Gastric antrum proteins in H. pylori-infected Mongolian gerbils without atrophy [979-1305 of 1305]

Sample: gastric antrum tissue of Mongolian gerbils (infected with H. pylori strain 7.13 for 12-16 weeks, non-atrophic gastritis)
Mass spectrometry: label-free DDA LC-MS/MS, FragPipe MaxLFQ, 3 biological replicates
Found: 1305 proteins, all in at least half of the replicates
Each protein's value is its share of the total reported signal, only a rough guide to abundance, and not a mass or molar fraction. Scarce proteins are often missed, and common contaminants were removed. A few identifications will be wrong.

XP_021486956.1 (insulin-degrading enzyme isoform X2): 49 ppm; XP_021510454.1 (extended synaptotagmin-1): 49 ppm; XP_021497932.1 (stress-induced-phosphoprotein 1): 49 ppm; XP_021507112.1 (cell division cycle and apoptosis regulator protein 1): 49 ppm; XP_021490897.1 (inter-alpha-trypsin inhibitor heavy chain H3): 49 ppm, detected in 2 of 3; XP_021509022.1 (cold shock domain-containing protein E1 isoform X1): 49 ppm, detected in 2 of 3; XP_021520217.1 (1,4-alpha-glucan-branching enzyme-like, partial): 49 ppm; ube2i (SUMO-conjugating enzyme UBC9) from Xenopus tropicalis: 49 ppm, detected in 2 of 3; XP_021490274.1: 48 ppm; XP_021482385.1 (aldo-keto reductase family 1 member C13-like): 48 ppm, detected in 2 of 3; SNX6 (Sorting nexin-6) from Pongo abelii: 48 ppm; XP_021483058.1 (transcription factor A, mitochondrial-like): 48 ppm.
XP_021512011.1 (protein DJ-1 isoform X1): 48 ppm; XP_021511409.1 (cAMP-dependent protein kinase type I-alpha regulatory subunit): 48 ppm; XP_021506711.1 (cell cycle control protein 50B): 48 ppm; Naa50 (N-alpha-acetyltransferase 50) from Mus musculus: 48 ppm; XP_021506148.1 (voltage-dependent anion-selective channel protein 3 isoform X1): 48 ppm, detected in 2 of 3; XP_021483921.1 (transcription elongation regulator 1): 48 ppm; PAFAH1B1 (Platelet-activating factor acetylhydrolase IB subunit beta) from Felis catus: 47 ppm, detected in 2 of 3; XP_021500376.1 (GDP-mannose 4,6 dehydratase, partial): 47 ppm, detected in 2 of 3; XP_021512905.1 (protein NipSnap homolog 2 isoform X1): 47 ppm; XP_021510126.1 (integrin alpha-V): 47 ppm; XP_021509765.1 (eukaryotic peptide chain release factor): 47 ppm; Eif4h (Eukaryotic translation initiation factor 4H) from Mus musculus: 47 ppm.
XP_021490303.1 (protein FAM162A): 47 ppm, detected in 2 of 3; XP_021504598.1 (splicing factor 3A subunit 2): 47 ppm; XP_021502222.1 (phosphatidylinositide phosphatase SAC1): 46 ppm; XP_021498096.1 (cell cycle and apoptosis regulator protein 2 isoform X1): 46 ppm; XP_021499799.1 (microtubule-associated protein 1B): 46 ppm; XP_021485872.1 (eukaryotic translation initiation factor 3 subunit L-like, partial): 46 ppm, detected in 2 of 3; XP_021496841.1 (cytochrome c oxidase assembly factor 3 homolog, mitochondrial): 46 ppm, detected in 2 of 3; XP_021493931.1 (transmembrane protein 43): 46 ppm; XP_021492203.1 (glyoxalase domain-containing protein 4 isoform X2): 46 ppm; XP_021491419.1 (cytoplasmic dynein 1 light intermediate chain 1): 46 ppm; XP_021503383.1 (phosphoglucomutase-2 isoform X1): 46 ppm, detected in 2 of 3; XP_021504935.1 (casein kinase II subunit alpha): 46 ppm.
XP_021512391.1 (E3 SUMO-protein ligase RanBP2 isoform X1): 46 ppm; XP_021489950.1 (26S protease regulatory subunit 8): 45 ppm; XP_021486607.1 (integrin beta-2): 45 ppm, detected in 2 of 3; XP_021507024.1 (ATP-binding cassette sub-family F member 1): 45 ppm; XP_021504663.1 (plasminogen activator inhibitor 1 RNA-binding protein isoform X1): 45 ppm; XP_021496953.1 (heat shock protein beta-6): 44 ppm; XP_021493821.1 (microtubule-associated protein 1S): 44 ppm; XP_021517987.1 (unconventional myosin-VI): 44 ppm; XP_021501566.1 (nicotinamide phosphoribosyltransferase isoform X1): 44 ppm; XP_021504578.1 (thimet oligopeptidase): 44 ppm; XP_021486414.1 (unconventional myosin-XVIIIa, partial): 44 ppm; XP_021493392.1 (rho guanine nucleotide exchange factor 2 isoform X1): 44 ppm, detected in 2 of 3.
XP_021507430.1 (carboxymethylenebutenolidase homolog): 44 ppm, detected in 2 of 3; XP_021508077.1 (serpin B5): 44 ppm; XP_021496057.1 (nodal modulator 1): 44 ppm; NP_001101827.1 (MOB kinase activator 1B): 44 ppm, detected in 2 of 3; XP_021486128.1 (V-type proton ATPase catalytic subunit A-like, partial): 44 ppm, detected in 2 of 3; XP_021486081.1 (ribosomal protein S6 kinase alpha-3-like, partial): 43 ppm; XP_021513136.1 (nck-associated protein 1 isoform X1): 43 ppm, detected in 2 of 3; XP_021516804.1 (UPF0729 protein C18orf32 homolog): 43 ppm, detected in 2 of 3; XP_021502023.1 (proteasomal ubiquitin receptor ADRM1): 43 ppm, detected in 2 of 3; XP_021512719.1 (poly): 43 ppm, detected in 2 of 3; XP_021517971.1 (guanine nucleotide-binding protein): 42 ppm, detected in 2 of 3; XP_021491591.1 (sulfotransferase 1A1): 42 ppm.
XP_021510094.1 (keratin, type II cytoskeletal 7): 42 ppm, detected in 2 of 3; XP_021496207.1 (RNA-binding protein 12 isoform X6): 42 ppm; XP_021490585.1 (peripherin isoform X1): 42 ppm; XP_021511601.1 (receptor-type tyrosine-protein phosphatase C isoform X1): 42 ppm, detected in 2 of 3; Mat2a (S-adenosylmethionine synthase isoform type-2) from Mus musculus: 42 ppm, detected in 2 of 3; XP_021498540.1 (FACT complex subunit SSRP1): 41 ppm; XP_021517240.1 (rho-associated protein kinase 1 isoform X1): 41 ppm; XP_021517702.1 (integrin alpha-M): 41 ppm; XP_021482789.1 (pyrethroid hydrolase Ces2e-like): 41 ppm; XP_021488425.1 (transmembrane emp24 domain-containing protein 4): 41 ppm; XP_021499533.1 (adenylosuccinate synthetase isozyme 2): 41 ppm; XP_021482191.1 (apoptosis-inducing factor 1, mitochondrial isoform X1): 41 ppm.
XP_021508730.1 (xaa-Pro aminopeptidase 1 isoform X1): 41 ppm; XP_021504579.1 (lamin-B2 isoform X1): 41 ppm; XP_021509650.1 (glyoxylate reductase/hydroxypyruvate reductase isoform X1): 41 ppm; XP_021487193.1 (UDP-glucose 4-epimerase): 40 ppm, detected in 2 of 3; XP_021514175.1 (poly(U)-binding-splicing factor PUF60 isoform X1): 40 ppm; XP_021487942.1 (phenylalanine--tRNA ligase alpha subunit): 40 ppm; XP_021483038.1 (NSFL1 cofactor p47-like, partial): 40 ppm, detected in 2 of 3; XP_021487207.1 (UDP-glucose:glycoprotein glucosyltransferase 1): 40 ppm; XP_021519365.1 (protein-L-isoaspartate(D-aspartate) O-methyltransferase isoform X1): 40 ppm; XP_021500361.1 (serine/threonine-protein kinase 24 isoform X1): 40 ppm; XP_021506820.1 (proliferating cell nuclear antigen): 40 ppm, detected in 2 of 3; XP_021487091.1 (tubulin polymerization-promoting protein): 40 ppm.
XP_021496278.1 (isovaleryl-CoA dehydrogenase, mitochondrial): 40 ppm; XP_021512842.1 (high mobility group nucleosome-binding domain-containing protein 3 isoform X1): 40 ppm, detected in 2 of 3; XP_021505197.1 (NADH dehydrogenase [ubiquinone] 1 alpha subcomplex subunit 3): 40 ppm, detected in 2 of 3; XP_021516783.1 (non-specific lipid-transfer protein): 40 ppm; XP_021508917.1 (activator of 90 kDa heat shock protein ATPase homolog 1): 39 ppm; XP_021484182.1 (tyrosine-protein kinase Lyn-like, partial): 39 ppm; XP_021510977.1 (laminin subunit alpha-2-like, partial): 39 ppm; XP_021510793.1 (protein kinase C beta type): 39 ppm, detected in 2 of 3; XP_021492686.1 (chromodomain-helicase-DNA-binding protein 4 isoform X1): 39 ppm, detected in 2 of 3; XP_021517903.1 (transcription elongation factor SPT5 isoform X1): 39 ppm, detected in 2 of 3; Srp54 (Signal recognition particle subunit SRP54) from Mus musculus: 39 ppm, detected in 2 of 3; XP_021497554.1 (xaa-Pro dipeptidase isoform X1): 39 ppm.
XP_021503417.1 (plasminogen isoform X1): 39 ppm, detected in 2 of 3; XP_021498178.1 (phosphoribosylformylglycinamidine synthase): 38 ppm; XP_021499025.1 (dual specificity mitogen-activated protein kinase kinase 4 isoform X1): 38 ppm, detected in 2 of 3; COPS7A (COP9 signalosome complex subunit 7a) from Pongo abelii: 38 ppm, detected in 2 of 3; XP_021508775.1 (myoferlin, partial): 38 ppm; XP_021491468.1 (integrin beta-4 isoform X2): 38 ppm; XP_021510758.1 (39S ribosomal protein L17, mitochondrial): 38 ppm, detected in 2 of 3; XP_021491699.1 (signal recognition particle subunit SRP68): 38 ppm; XP_021517122.1 (guanylate-binding protein 4-like): 38 ppm, detected in 2 of 3; XP_021502337.1 (general transcription factor II-I isoform X1): 38 ppm, detected in 2 of 3; XP_021505363.1 (ATP-dependent 6-phosphofructokinase, liver type): 38 ppm; XP_021510444.1 (SWI/SNF complex subunit SMARCC2 isoform X1): 38 ppm.
XP_021515984.1 (integrin alpha-6): 37 ppm; XP_021505909.1 (serine/threonine-protein phosphatase 2A activator isoform X1): 37 ppm; XP_021498813.1 (ADP-ribosylation factor): 37 ppm; XP_021482364.1 (ectonucleotide pyrophosphatase/phosphodiesterase family member 1, partial): 37 ppm, detected in 2 of 3; XP_021515777.1 (5'-AMP-activated protein kinase catalytic subunit alpha-1): 37 ppm; NP_001020869.1 (splicing factor 3A subunit 3): 37 ppm; XP_021501213.1 (eukaryotic translation initiation factor 5): 37 ppm; XP_003497369.1 (26S proteasome regulatory subunit 6A isoform X1): 37 ppm; XP_021494060.1 (EH domain-binding protein 1-like protein 1 isoform X1): 37 ppm; XP_021493972.1 (talin-2 isoform X2): 37 ppm; XP_005344733.1 (ribosome maturation protein SBDS): 37 ppm; XP_021495526.1 (aminoacylase-1 isoform X1): 36 ppm.
XP_021516501.1 (UDP-glucose:glycoprotein glucosyltransferase 1-like, partial): 36 ppm; Rplp2 (Large ribosomal subunit protein P2) from Mus musculus: 36 ppm, detected in 2 of 3; XP_021514408.1 (5-oxoprolinase isoform X1): 36 ppm; XP_021516099.1 (la-related protein 1 isoform X1): 36 ppm; XP_021518045.1 (tRNA-splicing ligase RtcB homolog): 36 ppm, detected in 2 of 3; XP_021498083.1 (vinexin isoform X1): 36 ppm, detected in 2 of 3; XP_004600816.1 (eukaryotic translation initiation factor 3 subunit K isoform X1): 36 ppm, detected in 2 of 3; XP_021504186.1 (NADH-ubiquinone oxidoreductase 75 kDa subunit, mitochondrial): 36 ppm, detected in 2 of 3; XP_021509768.1 (ribosomal L1 domain-containing protein 1): 35 ppm, detected in 2 of 3; XP_021482534.1 (methionine adenosyltransferase 2 subunit beta isoform X1): 35 ppm; XP_021506202.1 (U4/U6 small nuclear ribonucleoprotein Prp3 isoform X1): 35 ppm, detected in 2 of 3; XP_021497476.1 (ferrochelatase, mitochondrial isoform X1): 35 ppm, detected in 2 of 3.
XP_021513519.1 (methionine--tRNA ligase, cytoplasmic isoform X1): 35 ppm, detected in 2 of 3; XP_021496355.1 (UDP-glucose 6-dehydrogenase): 35 ppm, detected in 2 of 3; XP_021489523.1 (AP-2 complex subunit alpha-1 isoform X1): 35 ppm, detected in 2 of 3; XP_021501158.1 (spectrin alpha chain, non-erythrocytic 1 isoform X1): 35 ppm; XP_021498041.1 (PRA1 family protein 3): 35 ppm; XP_021518868.1 (B-cell receptor-associated protein 29): 35 ppm, detected in 2 of 3; XP_021504287.1 (SWI/SNF-related matrix-associated actin-dependent regulator of chromatin subfamily A member 5): 34 ppm; XP_021495151.1 (stromal membrane-associated protein 2): 34 ppm; XP_021514799.1 (proteasome subunit alpha type-6): 34 ppm, detected in 2 of 3; XP_021513490.1 (dynactin subunit 2 isoform X1): 34 ppm; XP_021509531.1 (5'-nucleotidase): 34 ppm; XP_021509333.1 (RNA-binding protein 25 isoform X1): 34 ppm.
XP_021506408.1 (leucine--tRNA ligase, cytoplasmic isoform X1): 34 ppm, detected in 2 of 3; XP_021484157.1 (mucin-6-like, partial): 34 ppm, detected in 2 of 3; XP_021488195.1 (Golgi apparatus protein 1): 34 ppm, detected in 2 of 3; NP_001002067.1 (splicing factor 3B subunit 6): 34 ppm; XP_021509550.1 (acyl-CoA-binding protein): 34 ppm, detected in 2 of 3; XP_021487155.1 (hydroxymethylglutaryl-CoA lyase, mitochondrial isoform X1): 34 ppm, detected in 2 of 3; XP_021494793.1 (vesicular integral-membrane protein VIP36): 34 ppm, detected in 2 of 3; XP_021497172.1 (collagen alpha-1(XV) chain isoform X1): 33 ppm; XP_021490483.1 (BTB/POZ domain-containing protein KCTD14): 33 ppm, detected in 2 of 3; XP_021498574.1 (plasma protease C1 inhibitor): 33 ppm, detected in 2 of 3; XP_021505735.1 (collagen alpha-1(XIV) chain isoform X1): 33 ppm, detected in 2 of 3; XP_021504378.1 (cytochrome c oxidase subunit 7A-related protein, mitochondrial): 33 ppm, detected in 2 of 3.
XP_021497819.1 (echinoderm microtubule-associated protein-like 2 isoform X1): 33 ppm, detected in 2 of 3; XP_021505221.1 (endophilin-B2 isoform X2): 32 ppm; XP_021487339.1 (S-adenosylhomocysteine hydrolase-like protein 1): 32 ppm; XP_021512744.1 (presequence protease, mitochondrial isoform X1): 32 ppm; XP_021484170.1 (desmoglein-2, partial): 32 ppm, detected in 2 of 3; XP_021509772.1 (GTPase KRas isoform X2): 32 ppm, detected in 2 of 3; XP_021495592.1 (proline synthase co-transcribed bacterial homolog protein): 32 ppm, detected in 2 of 3; XP_021512801.1 (argininosuccinate lyase): 32 ppm, detected in 2 of 3; XP_021518495.1 (copine-3 isoform X1): 32 ppm, detected in 2 of 3; XP_021506190.1 (cytosolic purine 5'-nucleotidase isoform X1): 31 ppm, detected in 2 of 3; XP_021497853.1 (basal cell adhesion molecule): 31 ppm, detected in 2 of 3; Sec11c (Signal peptidase complex catalytic subunit SEC11C) from Mus musculus: 31 ppm.
XP_021513965.1 (protein 4.1 isoform X1): 31 ppm, detected in 2 of 3; XP_021501968.1 (5'-3' exoribonuclease 2): 31 ppm, detected in 2 of 3; XP_021504379.1 (echinoderm microtubule-associated protein-like 4 isoform X1): 31 ppm; XP_021491177.1 (5'(3')-deoxyribonucleotidase, cytosolic type isoform X2): 30 ppm, detected in 2 of 3; XP_021487174.1 (serine/arginine repetitive matrix protein 1 isoform X1): 30 ppm; XP_021492490.1 (putative hydrolase RBBP9): 30 ppm; NP_001101587.1 (coatomer subunit zeta-1): 30 ppm; XP_021483959.1 (rho-associated protein kinase 2): 29 ppm, detected in 2 of 3; XP_021507532.1 (4F2 cell-surface antigen heavy chain): 29 ppm, detected in 2 of 3; XP_021500757.1 (dual oxidase 2): 29 ppm, detected in 2 of 3; XP_021488066.1 (putative oxidoreductase): 29 ppm, detected in 2 of 3; NP_001099689.1 (U4/U6 small nuclear ribonucleoprotein Prp31): 29 ppm, detected in 2 of 3.
XP_021510550.1 (bleomycin hydrolase): 29 ppm; XP_021506651.1 (band 4.1-like protein 1 isoform X5): 29 ppm, detected in 2 of 3; XP_021496499.1 (cytoskeleton-associated protein 5): 29 ppm, detected in 2 of 3; XP_021508749.1 (extended synaptotagmin-2 isoform X1): 29 ppm, detected in 2 of 3; XP_021506879.1 (xanthine dehydrogenase/oxidase isoform X1): 29 ppm, detected in 2 of 3; XP_021504789.1 (stromal membrane-associated protein 1 isoform X1): 29 ppm, detected in 2 of 3; NP_001387844.1 (transcriptional activator protein Pur-alpha): 29 ppm, detected in 2 of 3; XP_021494015.1 (ras-related protein Rab-8B): 29 ppm, detected in 2 of 3; XP_021518811.1 (RNA-binding protein Raly isoform X2): 29 ppm, detected in 2 of 3; XP_021513138.1 (sodium channel protein type 7 subunit alpha): 29 ppm, detected in 2 of 3; XP_021514391.1 (protein NDRG1): 29 ppm, detected in 2 of 3; XP_021489678.1 (src substrate cortactin isoform X1): 29 ppm, detected in 2 of 3.
XP_021499439.1 (transcription activator BRG1 isoform X1): 29 ppm; XP_021499398.1 (nuclear migration protein nudC): 29 ppm, detected in 2 of 3; XP_021504878.1 (ribonucleoprotein PTB-binding 1): 28 ppm, detected in 2 of 3; XP_021511878.1 (serine/threonine-protein phosphatase PP1-alpha catalytic subunit): 28 ppm, detected in 2 of 3; XP_021517633.1 (eukaryotic translation initiation factor 3 subunit F): 28 ppm, detected in 2 of 3; XP_021513239.1 (elongation factor Ts, mitochondrial): 28 ppm, detected in 2 of 3; XP_021508259.1 (latent-transforming growth factor beta-binding protein 1-like): 28 ppm, detected in 2 of 3; XP_021498882.1 (plasma membrane calcium-transporting ATPase 1 isoform X1): 28 ppm, detected in 2 of 3; XP_021484314.1 (protein SON isoform X1): 28 ppm, detected in 2 of 3; XP_021513117.1 (rabankyrin-5): 28 ppm, detected in 2 of 3; XP_021502251.1 (thyroid hormone receptor-associated protein 3 isoform X1): 28 ppm, detected in 2 of 3; XP_021495204.1 (COP9 signalosome complex subunit 3): 28 ppm.
XP_021518819.1 (cAMP-dependent protein kinase type II-alpha regulatory subunit): 28 ppm; XP_021493812.1 (sodium/iodide cotransporter): 27 ppm, detected in 2 of 3; XP_021487368.1 (serine--tRNA ligase, cytoplasmic isoform X1): 27 ppm; XP_021509715.1 (protein transport protein Sec24D-like, partial): 27 ppm; Etf1 (Eukaryotic peptide chain release factor subunit 1) from Rattus norvegicus: 27 ppm; XP_021482945.1 (ankyrin-2-like, partial): 27 ppm, detected in 2 of 3; XP_021487752.1 (NADH dehydrogenase [ubiquinone] 1 alpha subcomplex subunit 10, mitochondrial): 27 ppm; XP_021489340.1 (dynactin subunit 4 isoform X1): 27 ppm, detected in 2 of 3; XP_021492701.1 (CD9 antigen): 27 ppm, detected in 2 of 3; XP_021490458.1 (calpain-5 isoform X1): 27 ppm; XP_021500807.1 (disks large homolog 1 isoform X2): 27 ppm, detected in 2 of 3; XP_021496151.1 (acidic leucine-rich nuclear phosphoprotein 32 family member A isoform X1): 26 ppm, detected in 2 of 3.
XP_021513505.1 (phospholipase A-2-activating protein): 26 ppm, detected in 2 of 3; XP_021516522.1 (AP2-associated protein kinase 1): 26 ppm; XP_021502759.1 (low affinity immunoglobulin gamma Fc region receptor II-like isoform X1): 26 ppm, detected in 2 of 3; XP_021507243.1 (protein PRRC1): 26 ppm, detected in 2 of 3; XP_021489033.1: 26 ppm, detected in 2 of 3; XP_021504984.1 (cell division cycle 5-like protein): 26 ppm, detected in 2 of 3; XP_021509298.1 (CDGSH iron-sulfur domain-containing protein 2): 25 ppm, detected in 2 of 3; XP_021486471.1 (endothelin-converting enzyme 1 isoform X1): 25 ppm; XP_021482489.1 (kallistatin): 25 ppm, detected in 2 of 3; XP_021494569.1 (heterogeneous nuclear ribonucleoprotein A/B isoform X2): 25 ppm; XP_021482607.1 (55 kDa erythrocyte membrane protein): 25 ppm; XP_021509850.1 (sec1 family domain-containing protein 1): 25 ppm, detected in 2 of 3.
NP_001253557.1 (obg-like ATPase 1): 25 ppm; XP_021514866.1 (probable ubiquitin carboxyl-terminal hydrolase FAF-X): 25 ppm, detected in 2 of 3; XP_021511933.1 (golgin subfamily A member 2 isoform X1): 25 ppm; XP_021506173.1 (prostaglandin F2 receptor negative regulator): 25 ppm, detected in 2 of 3; XP_021518043.1 (dystrobrevin alpha): 25 ppm, detected in 2 of 3; Camk2g (Calcium/calmodulin-dependent protein kinase type II subunit gamma) from Mus musculus: 25 ppm; XP_021491656.1 (peroxisomal acyl-coenzyme A oxidase 1 isoform X2): 24 ppm, detected in 2 of 3; XP_021488085.1 (heme oxygenase 2): 24 ppm, detected in 2 of 3; XP_021494445.1 (neural Wiskott-Aldrich syndrome protein): 24 ppm, detected in 2 of 3; XP_021494058.1 (splicing factor 3B subunit 2): 24 ppm, detected in 2 of 3; XP_021511232.1 (Golgi resident protein): 24 ppm, detected in 2 of 3; XP_021491107.1 (transmembrane protein 214): 24 ppm, detected in 2 of 3.
XP_021494600.1 (plexin-B2 isoform X1): 24 ppm, detected in 2 of 3; XP_021513583.1 (transforming growth factor beta-1-induced transcript 1 protein isoform X1): 24 ppm, detected in 2 of 3; XP_021488145.1 (serine/arginine repetitive matrix protein 2 isoform X1): 23 ppm, detected in 2 of 3; XP_021483880.1 (voltage-dependent calcium channel subunit alpha-2/delta-1, partial): 23 ppm, detected in 2 of 3; XP_021489995.1 (angiotensin-converting enzyme-like): 23 ppm, detected in 2 of 3; XP_021507131.1 (nucleolar RNA helicase 2): 23 ppm; XP_021497362.1 (dysferlin isoform X1): 23 ppm, detected in 2 of 3; XP_021506438.1 (long-chain-fatty-acid--CoA ligase 1 isoform X1): 22 ppm; XP_021508370.1 (unconventional myosin-XVIIIa-like isoform X1): 22 ppm, detected in 2 of 3; XP_021496360.1 (protein NOXP20): 22 ppm; XP_021488682.1 (far upstream element-binding protein 2): 22 ppm, detected in 2 of 3; XP_021496506.1 (ADP-ribosylation factor): 22 ppm.
XP_021498842.1 (tubulin--tyrosine ligase-like protein 12): 22 ppm, detected in 2 of 3; XP_021497045.1 (T-cell-specific guanine nucleotide triphosphate-binding protein 1-like): 22 ppm, detected in 2 of 3; XP_021482554.1 (thymopoietin isoform X1): 22 ppm, detected in 2 of 3; XP_021482453.1 (spermine synthase): 22 ppm, detected in 2 of 3; XP_021490174.1 (stomatin-like protein 2, mitochondrial isoform X1): 21 ppm, detected in 2 of 3; XP_021495154.1 (palmitoyl-protein thioesterase 1): 21 ppm, detected in 2 of 3; XP_021515145.1 (nucleoprotein TPR): 21 ppm, detected in 2 of 3; XP_021516511.1 (nardilysin isoform X1): 21 ppm; Csk (Tyrosine-protein kinase CSK) from Mus musculus: 21 ppm, detected in 2 of 3; XP_021514479.1 (alpha-aminoadipic semialdehyde dehydrogenase): 21 ppm, detected in 2 of 3; XP_021515650.1 (versican core protein isoform X1): 21 ppm, detected in 2 of 3; XP_021517972.1 (26S proteasome non-ATPase regulatory subunit 10 isoform X1): 21 ppm, detected in 2 of 3.
XP_003509127.1 (actin-like protein 6A isoform X1): 21 ppm, detected in 2 of 3; XP_021487833.1 (poly): 21 ppm, detected in 2 of 3; XP_021492178.1 (RNA-binding protein with multiple splicing isoform X1): 20 ppm, detected in 2 of 3; XP_021510873.1 (tumor susceptibility gene 101 protein): 20 ppm, detected in 2 of 3; XP_021488631.1 (scaffold attachment factor B1 isoform X1): 20 ppm, detected in 2 of 3; XP_021487705.1 (D-2-hydroxyglutarate dehydrogenase, mitochondrial isoform X1): 20 ppm, detected in 2 of 3; XP_021501429.1 (cTAGE family member 5 isoform X1): 20 ppm, detected in 2 of 3; XP_021494580.1 (superkiller viralicidic activity 2-like 2, partial): 20 ppm, detected in 2 of 3; XP_021490763.1 (mitochondrial fission factor): 20 ppm; XP_021506441.1 (ADP/ATP translocase 1): 20 ppm; XP_021484579.1 (serine/threonine-protein kinase 3-like, partial): 20 ppm, detected in 2 of 3; XP_021484664.1 (dystrophin-like, partial): 20 ppm, detected in 2 of 3.
XP_021514845.1 (ankyrin-3 isoform X1): 20 ppm, detected in 2 of 3; XP_021495845.1 (kinesin light chain 4): 20 ppm, detected in 2 of 3; XP_021510547.1 (carboxypeptidase D): 20 ppm, detected in 2 of 3; XP_021488771.1 (ectonucleoside triphosphate diphosphohydrolase 1): 20 ppm, detected in 2 of 3; XP_021486298.1 (acyl-coenzyme A thioesterase 9, mitochondrial, partial): 20 ppm, detected in 2 of 3; XP_021506062.1 (PC4 and SFRS1-interacting protein isoform X1): 20 ppm, detected in 2 of 3; XP_021499984.1 (small integral membrane protein 20): 20 ppm, detected in 2 of 3; XP_021482276.1 (oxygen-dependent coproporphyrinogen-III oxidase, mitochondrial): 20 ppm, detected in 2 of 3; XP_021501852.1 (plakophilin-3 isoform X1): 20 ppm, detected in 2 of 3; XP_021490150.1 (dnaJ homolog subfamily B member 5 isoform X1): 20 ppm, detected in 2 of 3; XP_021502913.1 (acetoacetyl-CoA synthetase): 19 ppm, detected in 2 of 3; XP_021485454.1 (eukaryotic translation initiation factor 3 subunit L, partial): 19 ppm.
XP_021490254.1 (sepiapterin reductase): 19 ppm, detected in 2 of 3; XP_021517448.1 (transducin beta-like protein 2 isoform X1): 18 ppm, detected in 2 of 3; XP_021512027.1 (ankycorbin isoform X1): 18 ppm, detected in 2 of 3; XP_021485657.1 (inositol 1,4,5-trisphosphate receptor type 3): 18 ppm, detected in 2 of 3; XP_021515302.1 (elongation factor): 18 ppm; XP_021487875.1 (glutaryl-CoA dehydrogenase, mitochondrial isoform X1): 18 ppm, detected in 2 of 3; XP_021492851.1 (28S ribosomal protein S34, mitochondrial): 18 ppm, detected in 2 of 3; XP_021487932.1 (serine/threonine-protein kinase N1 isoform X2): 18 ppm, detected in 2 of 3; XP_021487874.1 (enhancer of mRNA-decapping protein 4 isoform X1): 18 ppm, detected in 2 of 3; XP_021489974.1 (ATP-dependent RNA helicase DDX42): 18 ppm, detected in 2 of 3; XP_021508935.1 (RNA-binding protein 47 isoform X1): 18 ppm, detected in 2 of 3; XP_021485845.1 (peptidyl-prolyl cis-trans isomerase FKBP5): 18 ppm, detected in 2 of 3.
XP_021492503.1 (nuclear factor 1 C-type isoform X1): 18 ppm, detected in 2 of 3; XP_021493193.1 (ATP-dependent (S)-NAD(P)H-hydrate dehydratase isoform X1): 17 ppm, detected in 2 of 3; XP_021482035.1 (Golgi integral membrane protein 4 isoform X1): 17 ppm, detected in 2 of 3; XP_021511019.1 (NEDD8-activating enzyme E1 regulatory subunit): 17 ppm; XP_021485431.1 (murinoglobulin-2-like, partial): 17 ppm, detected in 2 of 3; XP_021519081.1 (coagulation factor XIII A chain-like): 17 ppm, detected in 2 of 3; XP_021518856.1 (NADH dehydrogenase [ubiquinone] iron-sulfur protein 4, mitochondrial-like): 16 ppm, detected in 2 of 3; XP_021517921.1 (mitochondrial import inner membrane translocase subunit TIM50): 16 ppm, detected in 2 of 3; XP_021503640.1 (secernin-1): 16 ppm, detected in 2 of 3; XP_021499923.1 (cytosolic acyl coenzyme A thioester hydrolase isoform X1): 15 ppm, detected in 2 of 3; XP_021504876.1 (intercellular adhesion molecule 1): 15 ppm, detected in 2 of 3; XP_021488049.1 (sphingomyelin phosphodiesterase 3): 15 ppm, detected in 2 of 3.
XP_021498547.1 (182 kDa tankyrase-1-binding protein isoform X1): 14 ppm, detected in 2 of 3; XP_008850705.1 (programmed cell death protein 6 isoform X1): 14 ppm, detected in 2 of 3; XP_021519337.1 (E3 ubiquitin-protein ligase HUWE1 isoform X1): 14 ppm, detected in 2 of 3; XP_021488640.1 (lon protease homolog, mitochondrial): 13 ppm, detected in 2 of 3; XP_021511440.1 (ATPase family AAA domain-containing protein 3A): 13 ppm, detected in 2 of 3; XP_021519229.1 (cystathionine gamma-lyase): 12 ppm, detected in 2 of 3; XP_021511852.1 (agrin isoform X2): 12 ppm, detected in 2 of 3; XP_021514145.1 (peroxisomal bifunctional enzyme): 12 ppm, detected in 2 of 3; XP_021514121.1 (protein scribble homolog isoform X1): 11 ppm, detected in 2 of 3; XP_021517775.1 (gastric intrinsic factor): 11 ppm, detected in 2 of 3; XP_021513750.1 (insulin-like growth factor 2 mRNA-binding protein 2 isoform X1): 9.3 ppm, detected in 2 of 3; XP_006992177.1 (ubiquitin carboxyl-terminal hydrolase 7 isoform X1): 9.1 ppm, detected in 2 of 3.
XP_021513066.1 (serotransferrin): 7.9 ppm, detected in 2 of 3; XP_021495005.1 (cytoskeleton-associated protein 5-like): 7.5 ppm, detected in 2 of 3; XP_021485316.1 (utrophin-like, partial): 3.5 ppm, detected in 2 of 3.